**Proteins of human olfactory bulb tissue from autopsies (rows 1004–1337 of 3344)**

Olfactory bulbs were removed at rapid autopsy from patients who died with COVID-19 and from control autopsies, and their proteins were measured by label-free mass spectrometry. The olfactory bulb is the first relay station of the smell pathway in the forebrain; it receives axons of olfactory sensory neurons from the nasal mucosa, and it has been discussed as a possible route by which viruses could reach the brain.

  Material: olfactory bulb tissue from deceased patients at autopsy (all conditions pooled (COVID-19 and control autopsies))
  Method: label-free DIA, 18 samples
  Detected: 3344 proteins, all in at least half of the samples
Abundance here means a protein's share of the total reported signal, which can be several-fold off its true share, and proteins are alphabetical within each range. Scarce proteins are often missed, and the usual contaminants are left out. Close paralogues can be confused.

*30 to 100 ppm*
  ABLIM1
  ABR
  ACAD8
  ACADM
  ACOT9
  ACSS1
  ACY1
  ADAM10
  ADH1B
  ADISSP
  ADK
  AGK
  AGPAT5
  AGRN
  AK3
  AK4
  AMPD2
  ANKFY1
  AOC3
  AP1G1
  AP1M1
  AP3B2
  AP3D1
  APOA1
  APPL2
  ARF6
  ARHGAP1
  ARHGEF6
  ASMTL
  ATG7
  ATP1B3
  ATP5ME
  BBOX1
  BIN1
  BLMH
  BUB3
  BZW1
  C1QC
  CAB39
  CACYBP
  CADM1
  CADPS
  CALD1
  CAPN5
  CARS1
  CASK
  CAVIN1
  CBS
  CBX1
  CD14
  CDH2
  CERS1
  CHDH
  CHL1
  CHMP3
  CHMP6
  CKAP5
  CLIC1
  CLTA
  CMAS
  CNTFR
  COASY
  COL11A1
  COL12A1
  COL18A1
  COL5A1
  COPB2
  COPS2
  COPS3
  COX6C
  CPT1A
  CRAT
  CRTAC1
  CSDE1
  CSE1L
  CST3
  CTBP1
  CTNND2
  CTSB
  CYC1
  CYFIP1
  DBI
  DBN1
  DBT
  DCN
  DCTN1
  DCTN2
  DCTN3
  DCTN4
  DDT
  DENR
  DGLUCY
  DLG4
  DNAJB6
  DNAJC6
  DNM2
  DTD1
  DUSP3
  DYNLL2
  EEF1D
  EHD1
  EHD3
  EIF2S1
  EIF3C
  EIF3H
  EIF6
  ELOB
  ELOC
  EMC1
  ENAH
  EPDR1
  EPRS1
  ETFDH
  F3
  FAH
  FARSA
  FARSB
  FBL
  FCER1G
  FDXR
  FERMT2
  FIS1
  FKBP4
  FMNL2
  FN1
  FN3K
  FN3KRP
  GAD1
  GART
  GBP1
  GCDH
  GCLC
  GCLM
  GET3
  GHITM
  GMPR
  GNA11
  GNA14/GNA11
  GNL1
  GPD1
  GPD1L
  GPRC5B
  GPS1
  GPX1
  GRB2
  GRM5
  H2AC21
  H2AZ1/H2AZ2
  HDAC1/HDAC2
  HDGF
  HDGFL3
  HDHD2
  HEBP1
  HIBCH
  HLA-B
  HLA-DPB1
  HM13
  HNRNPM
  HNRNPUL2
  HSPA4L
  HYOU1
  ICAM1
  ICAM5
  IDH3G
  IFIT1
  IGSF1
  INPP1
  IPO5
  ISYNA1
  ITGAV
  ITGB2
  JAM2
  KARS1
  KIF2A
  LAMA5
  LAMP5
  LASP1
  LCP1
  LMAN2
  LRP1
  LY6H
  MACF1
  MACROH2A2
  MAP2K2
  MAP4
  MAP7D1
  MECP2
  MESD
  MGST1
  MPP2
  MTAP
  MTARC2
  MVP
  MYLK
  MYO18A
  MYO1C
  MYO1D
  MYO6
  NACA
  NAE1
  NAP1L4
  NAPG
  NCSTN
  NDRG4
  NDUFA12
  NDUFB3
  NDUFB5
  NDUFS2
  NDUFV2
  NECAP1
  NID1
  NID2
  NIPSNAP3A
  NUDT5
  OGDH
  OGDHL
  OSBPL1A
  PABPC1
  PARP1
  PCCA
  PCCB
  PDCD6IP
  PDE2A
  PDIA4
  PICALM
  PIP4K2B
  PITHD1
  PLCB1
  PLCD3
  PLD3
  PLXNB2
  PNPLA8
  POR
  PPA2
  PPP1CC/PPP1CA/PPP1CB
  PPP1R7
  PRKACB
  PRKCG
  PRKCSH
  PRMT1
  PRODH
  PRPF19
  PRRT2
  PSD3
  PSMB3
  PSMB8
  PSMB9
  PSMC2
  PSMD12
  PSMD6
  QNG1
  RAB23
  RAB3B
  RAB4A
  RAB4B
  RAD23A/RAD23B
  RDH11
  RGN
  RMDN3
  RNH1
  RNPEP
  RO60
  RPL18A
  RPL24
  RPL26
  RPL36
  RPL36A/RPL36AL
  RPS13
  RPS28
  RPSA
  RUFY3
  S100A10
  SACM1L
  SCD5
  SCIN
  SDHB
  SEPTIN4
  SET
  SH3BGRL
  SH3BGRL3
  SH3GL2
  SLC12A2
  SLC25A20
  SLC25A22
  SLC27A1
  SLC4A1
  SLC6A1
  SLC6A17
  SLC6A9
  SLC7A11
  SLC8A1
  SNRPD2
  SNX2
  SNX27
  SRM
  STRAP
  SUGT1
  SUMO2
  SUOX
  SYT7
  TAGLN3
  TAPBP
  TARS1
  TBC1D17
  TBC1D9B
  TBCD
  TIPRL
  TJP1
  TMEM160
  TMEM245
  TMEM30A
  TMOD2
  TMX4
  TNPO1
  TNS1
  TOMM70
  TRA2B
  TRIM2
  TSPAN3
  TST
  UBE2L3
  UBE2M
  VAPA
  VAPB
  VAT1L
  VPS26B
  VSNL1
  VTN
  WARS1
  WFS1
  XPNPEP1
  XPO1
  XPO7
  XPOT